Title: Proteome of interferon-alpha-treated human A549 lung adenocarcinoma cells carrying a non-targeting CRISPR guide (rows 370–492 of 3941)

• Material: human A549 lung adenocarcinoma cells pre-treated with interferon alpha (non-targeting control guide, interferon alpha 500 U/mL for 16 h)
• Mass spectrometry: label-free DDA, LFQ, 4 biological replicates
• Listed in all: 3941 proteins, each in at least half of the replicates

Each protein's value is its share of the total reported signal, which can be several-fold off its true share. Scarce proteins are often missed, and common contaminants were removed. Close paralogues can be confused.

370. KHSRP (Far upstream element-binding protein 2) [Q92945] | 0.049%
371. PTGES3 (Prostaglandin E synthase 3) [Q15185] | 0.049%
372. CTTN (Src substrate cortactin) [Q14247] | 0.049%
373. PTMS (Parathymosin) [P20962] | 0.049%
374. PSAT1 (Phosphoserine aminotransferase) [Q9Y617] | 0.049%
375. AGR2 (Anterior gradient protein 2 homolog) [O95994] | 0.049%
376. HMGCS1 (Hydroxymethylglutaryl-CoA synthase, cytoplasmic) [Q01581] | 0.049%
377. DHX9 (ATP-dependent RNA helicase A) [Q08211] | 0.049%
378. ITGB1 (Integrin beta-1) [P05556] | 0.049%
379. SLIRP (SRA stem-loop-interacting RNA-binding protein, mitochondrial) [Q9GZT3] | 0.048%
380. CUX1 (Homeobox protein cut-like 1) [P39880] | 0.048%
381. DDX39B (Spliceosome RNA helicase DDX39B) [Q13838] | 0.048%
382. STMN1 (Stathmin) [P16949] | 0.048%
383. PDCD5 (Programmed cell death protein 5) [O14737] | 0.048%
384. MRPL11 (Large ribosomal subunit protein uL11m) [Q9Y3B7] | 0.047%
385. PCBD1 (Pterin-4-alpha-carbinolamine dehydratase) [P61457] | 0.047%
386. NACA (Nascent polypeptide-associated complex subunit alpha) [Q13765] | 0.047%
387. SRSF1 (Serine/arginine-rich splicing factor 1) [Q07955] | 0.047%
388. ILF3 (Interleukin enhancer-binding factor 3) [Q12906] | 0.047%
389. PTGR1 (Prostaglandin reductase 1) [Q14914] | 0.047%
390. CDC42 (Cell division control protein 42 homolog) [P60953] | 0.046%
391. SYNCRIP (Heterogeneous nuclear ribonucleoprotein Q) [O60506] | 0.046%
392. PSME1 (Proteasome activator complex subunit 1) [Q06323] | 0.046%
393. CAP1 (Adenylyl cyclase-associated protein 1) [Q01518] | 0.046%
394. VPS52 (Vacuolar protein sorting-associated protein 52 homolog) [Q8N1B4] | 0.046%
395. HMGB2 (High mobility group protein B2) [P26583] | 0.046%
396. EDF1 (Endothelial differentiation-related factor 1) [O60869] | 0.045%
397. MDH1 (Malate dehydrogenase, cytoplasmic) [P40925] | 0.045%
398. PLS3 (Plastin-3) [P13797] | 0.045%
399. RAB1B (Ras-related protein Rab-1B) [Q9H0U4] | 0.045%
400. RECQL5 (ATP-dependent DNA helicase Q5) [O94762] | 0.045%
401. EIF3M (Eukaryotic translation initiation factor 3 subunit M) [Q7L2H7] | 0.045%
402. CYB5A (Cytochrome b5) [P00167] | 0.045%
403. UQCRC2 (Cytochrome b-c1 complex subunit 2, mitochondrial) [P22695] | 0.045%
404. ATP5F1D (ATP synthase F(1) complex subunit delta, mitochondrial) [P30049] | 0.044%
405. PDLIM5 (PDZ and LIM domain protein 5) [Q96HC4] | 0.044%
406. NAMPT (Nicotinamide phosphoribosyltransferase) [P43490] | 0.044%
407. RAB1A (Ras-related protein Rab-1A) [P62820] | 0.044%
408. TMED2 (Transmembrane emp24 domain-containing protein 2) [Q15363] | 0.044%
409. UBA1 (Ubiquitin-like modifier-activating enzyme 1) [P22314] | 0.044%
410. CORO1C (Coronin-1C) [Q9ULV4] | 0.044%
411. DYNC1H1 (Cytoplasmic dynein 1 heavy chain 1) [Q14204] | 0.044%
412. UBE2I (SUMO-conjugating enzyme UBC9) [P63279] | 0.044%
413. MARCKS (Myristoylated alanine-rich C-kinase substrate) [P29966] | 0.043%
414. TMEM97 (Sigma intracellular receptor 2) [Q5BJF2] | 0.043%
415. PSMA7 (Proteasome subunit alpha type-7) [O14818] | 0.043%
416. EIF4B (Eukaryotic translation initiation factor 4B) [P23588] | 0.043%
417. KIF5B (Kinesin-1 heavy chain) [P33176] | 0.043%
418. PDAP1 (28 kDa heat- and acid-stable phosphoprotein) [Q13442] | 0.043%
419. OLA1 (Obg-like ATPase 1) [Q9NTK5] | 0.043%
420. PSMB5 (Proteasome subunit beta type-5) [P28074] | 0.043%
421. UQCRC1 (Cytochrome b-c1 complex subunit 1, mitochondrial) [P31930] | 0.042%
422. NUDC (Nuclear migration protein nudC) [Q9Y266] | 0.042%
423. RPL35A (Large ribosomal subunit protein eL33) [P18077] | 0.042%
424. GLRX3 (Glutaredoxin-3) [O76003] | 0.042%
425. EIF3A (Eukaryotic translation initiation factor 3 subunit A) [Q14152] | 0.042%
426. FKBP9 (Peptidyl-prolyl cis-trans isomerase FKBP9) [O95302] | 0.042%
427. RANBP1 (Ran-specific GTPase-activating protein) [P43487] | 0.042%
428. PFN2 (Profilin-2) [P35080] | 0.042%
429. SRSF3 (Serine/arginine-rich splicing factor 3) [P84103] | 0.042%
430. RBM25 (RNA-binding protein 25) [P49756] | 0.042%
431. GSPT1 (Eukaryotic peptide chain release factor GTP-binding subunit ERF3A) [P15170] | 0.041%
432. JPT2 (Jupiter microtubule associated homolog 2) [Q9H910] | 0.041%
433. UBE2V2/UBE2V1 (Ubiquitin-conjugating enzyme E2 variant 2) [Q15819] | 0.041%
434. RUVBL1 (RuvB-like 1) [Q9Y265] | 0.041%
435. WARS1 (Tryptophan--tRNA ligase, cytoplasmic) [P23381] | 0.041%
436. CAPNS1 (Calpain small subunit 1) [P04632] | 0.041%
437. SNRPD2 (Small nuclear ribonucleoprotein Sm D2) [P62316] | 0.041%
438. APEX1 (DNA repair nuclease/redox regulator APEX1) [P27695] | 0.041%
439. EIF2S3 (Eukaryotic translation initiation factor 2 subunit 3) [P41091] | 0.041%
440. PSMD2 (26S proteasome non-ATPase regulatory subunit 2) [Q13200] | 0.041%
441. IRF2BP2 (Interferon regulatory factor 2-binding protein 2) [Q7Z5L9] | 0.041%
442. PSME3 (Proteasome activator complex subunit 3) [P61289] | 0.041%
443. KPNA2 (Importin subunit alpha-1) [P52292] | 0.04%
444. SNAP23 (Synaptosomal-associated protein 23) [O00161] | 0.04%
445. DNMT1 (DNA (cytosine-5)-methyltransferase 1) [P26358] | 0.04%
446. RPL34 (Large ribosomal subunit protein eL34) [P49207] | 0.04%
447. HDGF (Hepatoma-derived growth factor) [P51858] | 0.04%
448. VDAC3 (Non-selective voltage-gated ion channel VDAC3) [Q9Y277] | 0.04%
449. NOP2 (28S rRNA (cytosine(4447)-C(5))-methyltransferase) [P46087] | 0.04%
450. PSIP1 (PC4 and SFRS1-interacting protein) [O75475] | 0.04%
451. HUWE1 (E3 ubiquitin-protein ligase HUWE1) [Q7Z6Z7] | 0.04%
452. SNRPA (U1 small nuclear ribonucleoprotein A) [P09012] | 0.04%
453. RPS29 (Small ribosomal subunit protein uS14) [P62273] | 0.04%
454. PDXK (Pyridoxal kinase) [O00764] | 0.039%
455. EIF3D (Eukaryotic translation initiation factor 3 subunit D) [O15371] | 0.039%
456. XYLB (Xylulose kinase) [O75191] | 0.039%
457. SLC1A5 (Neutral amino acid transporter B(0)) [Q15758] | 0.039%
458. RPN2 (Dolichyl-diphosphooligosaccharide--protein glycosyltransferase subunit 2) [P04844] | 0.039%
459. DYNLL1/DYNLL2 (Dynein light chain 1, cytoplasmic) [P63167] | 0.039%
460. DDX1 (ATP-dependent RNA helicase DDX1) [Q92499] | 0.039%
461. SRSF7 (Serine/arginine-rich splicing factor 7) [Q16629] | 0.039%
462. IDH3A (Isocitrate dehydrogenase [NAD] subunit alpha, mitochondrial) [P50213] | 0.038%
463. VAPA (Vesicle-associated membrane protein-associated protein A) [Q9P0L0] | 0.038%
464. FKBP3 (Peptidyl-prolyl cis-trans isomerase FKBP3) [Q00688] | 0.038%
465. TUBB3 (Tubulin beta-3 chain) [Q13509] | 0.038%
466. DDT/DDTL (D-dopachrome decarboxylase) [P30046] | 0.038%
467. VPS35 (Vacuolar protein sorting-associated protein 35) [Q96QK1] | 0.038%
468. U2AF2 (Splicing factor U2AF 65 kDa subunit) [P26368] | 0.038%
469. TUBA1C (Tubulin alpha-1C chain) [Q9BQE3] | 0.038%
470. SRSF6 (Serine/arginine-rich splicing factor 6) [Q13247] | 0.038%
471. MACROH2A1 (Core histone macro-H2A.1) [O75367] | 0.038%
472. RAB11B (Ras-related protein Rab-11B) [Q15907] | 0.037%
473. PIR (Pirin) [O00625] | 0.037%
474. PAICS (Bifunctional phosphoribosylaminoimidazole carboxylase/phosphoribosylaminoimidazole succinocarboxamide synthetase) [P22234] | 0.037%
475. PSMC4 (26S proteasome regulatory subunit 6B) [P43686] | 0.037%
476. ST13/ST13P5 (Hsc70-interacting protein) [P50502] | 0.037%
477. G3BP2 (Ras GTPase-activating protein-binding protein 2) [Q9UN86] | 0.037%
478. EIF3F (Eukaryotic translation initiation factor 3 subunit F) [O00303] | 0.037%
479. GSTO1 (Glutathione S-transferase omega-1) [P78417] | 0.037%
480. HACD3 (Very-long-chain (3R)-3-hydroxyacyl-CoA dehydratase 3) [Q9P035] | 0.037%
481. SF3B1 (Splicing factor 3B subunit 1) [O75533] | 0.037%
482. GLUD1 (Glutamate dehydrogenase 1, mitochondrial) [P00367] | 0.037%
483. TGM2 (Protein-glutamine gamma-glutamyltransferase 2) [P21980] | 0.037%
484. SSB (Lupus La protein) [P05455] | 0.037%
485. ANXA11 (Annexin A11) [P50995] | 0.036%
486. DARS1 (Aspartate--tRNA ligase, cytoplasmic) [P14868] | 0.036%
487. SRP68 (Signal recognition particle subunit SRP68) [Q9UHB9] | 0.036%
488. SLC25A3 (Solute carrier family 25 member 3) [Q00325] | 0.036%
489. PRPS1 (Ribose-phosphate pyrophosphokinase 1) [P60891] | 0.036%
490. SSR4 (Translocon-associated protein subunit delta) [P51571] | 0.036%
491. BOLA2 (BolA-like protein 2) [Q9H3K6] | 0.036%
492. PSMA3 (Proteasome subunit alpha type-3) [P25788] | 0.036%